Cricetulus griseus Pantetheinase (Vnn1)

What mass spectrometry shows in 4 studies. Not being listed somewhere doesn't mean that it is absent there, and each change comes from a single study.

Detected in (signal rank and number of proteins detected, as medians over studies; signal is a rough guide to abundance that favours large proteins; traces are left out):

- CHO-K1GS cells [#830 of 4700 (1 study)]
- CHO-K1 cells [#1900 of 4400 (3 studies, 1200 to 1900)]

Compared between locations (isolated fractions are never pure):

- small extracellular vesicles vs microvesicles, late death phase — Cricetulus griseus CHO-K1 cells — quantified only in MV late death (n=2)